**Plasmodium falciparum PF3D7_0706000 – Importin-7, putative**

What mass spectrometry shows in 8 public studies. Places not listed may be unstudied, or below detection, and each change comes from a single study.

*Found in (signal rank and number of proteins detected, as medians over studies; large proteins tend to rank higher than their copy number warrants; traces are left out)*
- asexual blood stage (Plasmodium falciparum with Homo sapiens)	no. 330 of 5900 (1 study)
- cultured cells	no. 380 of 3500 (3 studies, 270 to 560)
- stage V gametocytes	no. 490 of 2300 (1 study)
- gametocytes	no. 760 of 4300 (1 study)
- cultured cells (Plasmodium falciparum with Homo sapiens)	no. 1100 of 2500 (1 study)

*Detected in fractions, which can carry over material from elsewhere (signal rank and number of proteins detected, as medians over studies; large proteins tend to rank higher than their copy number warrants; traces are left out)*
- gametocytes, 25-35% sucrose fraction	no. 93 of 1600 (1 study)
- gametocytes, 45-60% sucrose fraction	no. 330 of 1700 (1 study)

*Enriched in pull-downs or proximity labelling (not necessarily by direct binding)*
- PHD2-GFP pull-down vs control beads [GFP-trap pull-downs from nuclear extract of mixed-stage asexual Plasmodium falciparum 3D7 parasites]: 2.8× (n=4)
- BDP1-GFP pull-down vs control beads [GFP-trap pull-downs from nuclear extract of mixed-stage asexual Plasmodium falciparum 3D7 parasites]: 3.3× (n=4)
- PF3D7_0306100-GFP pull-down vs control beads [GFP-trap pull-downs from nuclear extract of mixed-stage asexual Plasmodium falciparum 3D7 parasites]: 3× (n=4)